## GGCX (Vitamin K-dependent gamma-carboxylase), Homo sapiens [P38435] (entries 1 to 230 of 460)

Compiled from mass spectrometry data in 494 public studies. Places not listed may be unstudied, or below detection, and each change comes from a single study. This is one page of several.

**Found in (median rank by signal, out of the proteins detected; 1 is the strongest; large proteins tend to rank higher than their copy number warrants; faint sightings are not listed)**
• liver spheroids | no. 600 of 3700 (2 studies, 580 to 620)
• D283 Med cells | no. 1300 of 9600 (1 study)
• Huh7 cells (Homo sapiens with MERS coronavirus) | no. 1200 of 6900 (1 study)
• Huh7 cells | no. 1300 of 7200 (11 studies, middle half 1000 to 2500)
• hepatocytes | no. 970 of 3500 (7 studies, 580 to 1400)
• Huh7 cells (Homo sapiens with Severe acute respiratory syndrome coronavirus 2) | no. 1400 of 7600 (1 study)
• Huh7 cells (Homo sapiens with SARS coronavirus) | no. 1300 of 6500 (1 study)
• 1321N1 cells | no. 1700 of 11000 (1 study)
• Hep3B2.1-7 cells | no. 1400 of 6600 (1 study)
• Huh7 cells (Homo sapiens with Dengue virus) | no. 710 of 1800 (1 study)
• primary hepatocytes | no. 1300 of 5400 (2 studies, 1100 to 1500)
• Huh7 cells (Homo sapiens with Zika virus) | no. 740 of 1800 (1 study)
• coronary artery smooth muscle cells | no. 1100 of 3400 (1 study)
• bile duct | no. 1300 of 4600 (1 study)
• liver | no. 1400 of 4800 (18 studies, middle half 1200 to 1600)
• hepatocyte spheroids | no. 1100 of 3200 (3 studies, 1000 to 1400)
• SK-MEL-28 cells | no. 1700 of 7000 (2 studies, 1400 to 2000)
• articular chondrocytes | no. 1700 of 7200 (1 study)
• iPSC-derived macrophages | no. 1900 of 9100 (1 study)
• Huh7 cells (Homo sapiens with Poliovirus) | no. 860 of 1800 (1 study)
• C3A cells | no. 1200 of 3400 (1 study)
• SNU-423 cells | no. 1700 of 6600 (1 study)
• induced hepatocytes | no. 1600 of 5900 (1 study)
• proximal tubular epithelial cells | no. 1700 of 6400 (1 study)
• WM239A cells | no. 1800 of 7200 (1 study)
• CHME3 cells | no. 1400 of 3800 (1 study)
• bone marrow mesenchymal stem cells | no. 1700 of 5500 (2 studies)
• osteoblasts | no. 1900 of 7100 (1 study)
• N/TERT-1 keratinocytes | no. 1900 of 6900 (1 study)
• hepatic stellate cells | no. 1900 of 6400 (1 study)
• MRC-5 cells | no. 1900 of 5900 (1 study)
• MDA-MB-415 cells | no. 1500 of 4000 (1 study)
• iPSC-derived astrocytes (Homo sapiens with JC polyomavirus) | no. 2100 of 7600 (1 study)
• OV231 cells | no. 2100 of 7200 (1 study)
• Huh-7 Lunet cells | no. 1300 of 2700 (1 study)
• HepAD38 cells | no. 1700 of 4400 (1 study)
• HepG2 cells | no. 2000 of 6000 (20 studies, middle half 1600 to 2700)
• osteosarcoma cells | no. 2200 of 7100 (1 study)
• OVCAR-3 cells | no. 2400 of 8700 (2 studies, 1000 to 3800)
• differentiated neurons | no. 1500 of 3200 (1 study)
• kidney tubular epithelial cells | no. 2500 of 9200 (1 study)
• Flp-In T-REx 293 cells | no. 2400 of 8300 (1 study)
• valve interstitial cells | no. 2300 of 7600 (1 study)
• HSMM-C3 cells | no. 1700 of 4100 (1 study)
• hESC-derived organoids | no. 2200 of 7200 (1 study)
• MRC-5 cells (Homo sapiens with Simian adenovirus Y25 with Severe acute respiratory syndrome coronavirus 2) | no. 2000 of 5900 (1 study)
• 293T cells | no. 2300 of 7600 (1 study)
• midbrain organoids | no. 2100 of 6300 (1 study)
• 293T cells (Homo sapiens with Severe acute respiratory syndrome coronavirus 2) | no. 2400 of 7600 (1 study)
• UPMM3 cells | no. 1600 of 3200 (1 study)
• glioma stem cells | no. 2300 of 7000 (3 studies, 2100 to 5100)
• dermal fibroblasts | no. 2200 of 5800 (6 studies, 1800 to 3900)
• metastatic pancreatic ductal adenocarcinoma tumor | no. 2400 of 7000 (1 study)
• cholangiocytes | no. 2400 of 7500 (1 study)
• kidney | no. 2100 of 5400 (2 studies, 1700 to 2500)
• HFFF2 cells (Homo sapiens with Human betaherpesvirus 5) | no. 2400 of 6800 (1 study)
• astrocytes (Homo sapiens with Severe acute respiratory syndrome coronavirus 2) | no. 2200 of 5600 (1 study)
• MCF7 and T47D cells | no. 2500 of 7400 (1 study)
• diffuse intrinsic pontine glioma cells | no. 1800 of 3800 (1 study)
• synovial membrane | no. 2500 of 7000 (1 study)
• MNT-1 cells | no. 2200 of 5800 (2 studies, 1300 to 3200)
• jejunal enteroids | no. 2400 of 6700 (1 study)
• liver sinusoidal endothelial cells | no. 2400 of 6800 (1 study)
• SCaBER cells | no. 2200 of 5400 (1 study)
• pancreatic cancer cells | no. 2300 of 5900 (2 studies, 1700 to 2900)
• Hs 578T cells | no. 2300 of 5800 (1 study)
• UPMM2 cells | no. 1600 of 3000 (1 study)
• RH36 cells | no. 2000 of 4300 (1 study)
• astrocytes | no. 2100 of 4800 (2 studies, 1800 to 2300)
• astrocytes (Homo sapiens with Human immunodeficiency virus 1 with Severe acute respiratory syndrome coronavirus 2) | no. 2300 of 5600 (1 study)
• hepatic progenitor cells | no. 1800 of 3400 (1 study)
• NUGC-4 cells | no. 1500 of 2300 (1 study)
• SU.86.86 cells | no. 2700 of 7900 (1 study)
• synovial fibroblasts | no. 2400 of 6000 (1 study)
• 1BR3-hTERT cells | no. 2700 of 7400 (1 study)
• ovarian clear cell carcinoma cells | no. 2400 of 6100 (1 study)
• retinal pigment epithelium | no. 2600 of 7100 (1 study)
• iPSC-derived endothelial cells | no. 2600 of 6700 (1 study)
• PEO1 cells | no. 2500 of 6300 (1 study)
• hepatocyte-like cells | no. 1800 of 3300 (1 study)
• myospheres | no. 1600 of 2500 (1 study)
• DAOY cells | no. 2400 of 5900 (2 studies, 2400 to 2500)
• glioblastoma stem cells | no. 1700 of 2900 (2 studies, 1400 to 2000)
• pericytes | no. 2600 of 6500 (1 study)
• aortic endothelial cells | no. 3000 of 8600 (1 study)
• lung tumor | no. 2700 of 6800 (2 studies, 2300 to 3000)
• RD cells | no. 2800 of 7700 (2 studies, 1900 to 3700)
• blood outgrowth endothelial cells | no. 3000 of 8300 (1 study)
• soleus muscle | no. 2500 of 5800 (1 study)
• cardiac endothelial cells | no. 3000 of 8400 (1 study)
• HMC3 cells | no. 2900 of 8100 (2 studies, 1900 to 4000)
• HFF-1 cells | no. 2400 of 5400 (3 studies, 440 to 2800)
• skeletal muscle myotubes | no. 1900 of 3300 (1 study)
• enteroids | no. 2600 of 6300 (1 study)
• renal proximal tubular epithelial cells | no. 2600 of 6400 (1 study)
• HCC1937 cells | no. 2100 of 4100 (1 study)
• iPSC-derived astrocytes | no. 2800 of 6800 (4 studies, 2700 to 3200)
• renal proximal tubular epithelial cells (Homo sapiens with BK polyomavirus) | no. 2700 of 6400 (1 study)
• U2OS cells | no. 2900 of 7500 (8 studies, middle half 2200 to 3100)
• brain endothelial cells | no. 3100 of 8500 (1 study)
• giant cell tumor of bone cells | no. 2800 of 7000 (1 study)
• fibroblasts | no. 2600 of 5700 (4 studies, 1900 to 4200)
• Caco-2 cells | no. 2400 of 4900 (4 studies, 1500 to 3400)
• granulosa cells | no. 2400 of 5200 (2 studies, 2100 to 2800)
• HFFF2 cells | no. 2800 of 6700 (1 study)
• bladder cancer cell lines | no. 2400 of 4900 (1 study)
• kidney endothelial cells | no. 3200 of 8500 (1 study)
• head and neck squamous cell carcinoma tumor | no. 3300 of 9200 (1 study)
• SW1710 cells | no. 1700 of 2500 (1 study)
• foreskin fibroblasts | no. 2900 of 7200 (1 study)
• prostate cancer organoids | no. 2900 of 7100 (1 study)
• embryoid bodies | no. 3000 of 7200 (1 study)
• liver endothelial cells | no. 3200 of 8400 (1 study)
• A673 cells | no. 2700 of 5900 (2 studies, 2500 to 2800)
• LX-2 cells | no. 3000 of 7300 (2 studies, 2200 to 3800)
• SaOS-2 cells | no. 2900 of 7000 (1 study)
• MIA PaCa-2 cells | no. 2900 of 6800 (5 studies, 2300 to 3600)
• lung endothelial cells | no. 3300 of 8500 (1 study)
• LNCaP cells | no. 2800 of 6000 (3 studies, 1200 to 3300)
• BT-20 cells | no. 2800 of 6000 (2 studies, 2000 to 3600)
• MFM223 and MDA-MB-231 cells | no. 3000 of 6900 (1 study)
• stem cell-derived cardiomyocyte aggregates | no. 2200 of 4000 (1 study)
• cancer-associated fibroblasts | no. 2900 of 6700 (2 studies, 2400 to 3500)
• MDA-MB-468 cells | no. 3000 of 6700 (3 studies, 2900 to 3900)
• bone marrow stromal stem cells | no. 2200 of 3700 (1 study)
• LPS141 cells | no. 3000 of 6600 (1 study)
• HFF-1 cells (Homo sapiens with Human betaherpesvirus 5) | no. 2600 of 5100 (1 study)
• pericytes (Homo sapiens with Severe acute respiratory syndrome coronavirus 2) | no. 3000 of 6500 (1 study)
• pericytes (Homo sapiens with Human immunodeficiency virus 1 with Severe acute respiratory syndrome coronavirus 2) | no. 3000 of 6500 (1 study)
• HUVEC | no. 3400 of 8500 (3 studies, 2400 to 4500)
• endothelial colony forming cells | no. 3400 of 8300 (1 study)
• MO3.13 cells | no. 2100 of 3200 (1 study)
• OECM-1 cells | no. 3100 of 6700 (1 study)
• induced pluripotent stem cells | no. 3300 of 7800 (10 studies, middle half 2400 to 3700)
• HaCaT cells | no. 3600 of 9000 (2 studies)
• coronary artery endothelial cells | no. 2600 of 4800 (1 study)
• LNCaP AI cells | no. 3100 of 6700 (1 study)
• HEK293 Flp-In cells | no. 3500 of 8400 (1 study)
• breast tumor | no. 2800 of 5700 (2 studies, 1800 to 3800)
• Tig120 fibroblasts | no. 2200 of 3500 (1 study)
• LS180 cells | no. 4000 of 11000 (1 study)
• kidney tubules | no. 2700 of 5000 (1 study)
• cardiac microtissue | no. 2200 of 3300 (1 study)
• H441 cells | no. 3400 of 7700 (2 studies, 3300 to 3400)
• neuroepithelial stem cells | no. 2200 of 3200 (1 study)
• KGN cells | no. 2500 of 4100 (1 study)
• myotubes | no. 2300 of 3700 (2 studies, 1800 to 2900)
• CuFi-5 cells | no. 2400 of 3700 (1 study)
• T47D cells | no. 2900 of 5700 (4 studies, 2500 to 3300)
• IMR-90 cells | no. 3400 of 7500 (1 study)
• craniopharyngioma | no. 2900 of 5300 (1 study)
• dermal microvascular endothelial cells | no. 3200 of 6500 (1 study)
• bone marrow mesenchymal stromal cells | no. 3000 of 5800 (1 study)
• ARPE-19 cells | no. 3600 of 8300 (1 study)
• UM-UC-3 cells | no. 2900 of 5200 (1 study)
• HEK293A cells | no. 2600 of 4400 (1 study)
• SK-N-BE(2) cells | no. 3200 of 6600 (2 studies, 3000 to 3500)
• SNU-387 cells | no. 3200 of 6300 (2 studies, 2700 to 3600)
• SK-BR-3 cells | no. 3000 of 5600 (1 study)
• cancer cell lines | no. 3300 of 6600 (1 study)
• MCF10A cells | no. 3400 of 7200 (5 studies, 2700 to 4900)
• glioblastoma cells | no. 3400 of 7200 (3 studies, 1900 to 3600)
• cardiac organoids | no. 2500 of 3900 (1 study)
• Calu-3 cells | no. 3500 of 7400 (2 studies, 3100 to 3900)
• lung | no. 3800 of 8800 (3 studies, 2800 to 6000)
• brain microvascular endothelial cells | no. 2900 of 5100 (4 studies, 2500 to 3600)
• adrenal gland | no. 3400 of 6900 (2 studies, 3300 to 3500)
• iPSC-derived cardioids | no. 2800 of 4600 (1 study)
• intestinal organoid monolayers (Homo sapiens with microbial community) | no. 3300 of 6300 (1 study)
• SW1990 cells | no. 3400 of 7000 (1 study)
• gingival fibroblasts (Homo sapiens with Human alphaherpesvirus 1) | no. 3000 of 5200 (1 study)
• OE33 cells | no. 3100 of 5500 (1 study)
• T-REx-293 cells | no. 3900 of 8900 (1 study)
• neural stem cells | no. 3800 of 8400 (2 studies, 3400 to 4200)
• MDA-MB-231 cells | no. 3400 of 6700 (10 studies, middle half 2800 to 4000)
• TIG-3 cells | no. 3400 of 6700 (1 study)
• HEK293 cells | no. 3600 of 7200 (24 studies, middle half 2700 to 4200)
• cultured cancer cells | no. 3800 of 8300 (1 study)
• iPSC-derived cardiomyocytes | no. 3400 of 6400 (4 studies, 2700 to 4000)
• SKOV3-IP1 cells | no. 3300 of 6300 (1 study)
• placenta barrier model | no. 3500 of 7000 (1 study)
• urothelial tumor cells | no. 2600 of 3700 (1 study)
• OV81.2 cells | no. 3600 of 7200 (1 study)
• carotid atherosclerotic plaque | no. 2800 of 4400 (1 study)
• Calu-3 cells (Homo sapiens with Severe acute respiratory syndrome coronavirus 2) | no. 3700 of 7400 (4 studies, 2700 to 3900)
• mesangial cells | no. 3500 of 6800 (1 study)
• A549 cells | no. 3700 of 7400 (14 studies, middle half 3200 to 4200)
• organotypic epidermis | no. 3500 of 6700 (1 study)
• NCI-H660 cells | no. 4100 of 9500 (1 study)
• fibroblasts (Homo sapiens with Human betaherpesvirus 5) | no. 3500 of 6900 (1 study)
• skin fibroblasts | no. 2900 of 4500 (5 studies, 2500 to 5000)
• U-87 MG cells | no. 3700 of 7400 (3 studies, 560 to 4700)
• BE(2)-C cells | no. 3700 of 7400 (1 study)
• kidney cortex | no. 3400 of 6200 (1 study)
• iPSC-derived midbrain dopaminergic neurons | no. 3600 of 6800 (2 studies, 2100 to 5000)
• iPSC-derived neuronal cells | no. 3800 of 7600 (1 study)
• iPSC-derived midbrain progenitor cells | no. 3600 of 6700 (1 study)
• AC16 cells | no. 3500 of 6500 (2 studies, 3100 to 3900)
• NCI-H1975 cells | no. 3900 of 7900 (1 study)
• HEK293T cells | no. 3700 of 7200 (15 studies, middle half 3400 to 4100)
• DU145 cells | no. 3400 of 6000 (1 study)
• HT-29 cells | no. 4200 of 9100 (3 studies, 3000 to 5600)
• A549 cells (Homo sapiens with Influenza B virus) | no. 3200 of 5300 (1 study)
• intestinal epithelial cell monolayers | no. 3300 of 5500 (1 study)
• hTERT RPE-1 cells | no. 3900 of 7800 (2 studies, 2800 to 5100)
• Caco-2 cells (Homo sapiens with Severe acute respiratory syndrome coronavirus 2) | no. 3200 of 5200 (3 studies, 3000 to 3400)
• iPSC-derived dopaminergic neurons | no. 4200 of 8800 (1 study)
• mesenchymal stem cells | no. 3200 of 5100 (2 studies, 1700 to 4800)
• HPAC cells | no. 3500 of 6100 (1 study)
• umbilical vein endothelial cells | no. 3400 of 5900 (3 studies, 3000 to 4500)
• embryonic stem cells | no. 3800 of 7200 (5 studies, 3100 to 4300)
• ERα-CALUX cells | no. 3100 of 4700 (1 study)
• HFFF-TERT fibroblasts (Homo sapiens with Human betaherpesvirus 5) | no. 3800 of 7000 (2 studies, 3500 to 4100)
• ovarian tumor | no. 4300 of 8900 (1 study)
• KURAMOCHI cells | no. 3200 of 5100 (1 study)
• BT-474 cells | no. 4000 of 7700 (2 studies, 3700 to 4300)
• SK-OV-3 cells | no. 3200 of 4800 (1 study)
• lentoid bodies | no. 4300 of 8700 (1 study)
• colon organoids | no. 4000 of 7500 (1 study)
• colorectal cancer organoids | no. 3700 of 6400 (1 study)
• choroid plexus organoids | no. 3700 of 6300 (1 study)
• THP-1 cells | no. 3900 of 7100 (1 study)
• patient-derived tumoroids | no. 3800 of 6600 (1 study)
• Ishikawa cells | no. 3900 of 6800 (1 study)
• MDA-MB-231-LM2 cells | no. 3500 of 5600 (1 study)
• SUM159PT cells | no. 3600 of 6000 (4 studies, 2800 to 4800)
• oral squamous cell carcinoma | no. 3200 of 4600 (1 study)
• DLD-1 cells | no. 4500 of 9300 (2 studies, 4500 to 4600)
• MEL202 R625G-DEG cells | no. 4200 of 7900 (1 study)
• PANC-1 cells | no. 4000 of 7200 (4 studies, 3000 to 4200)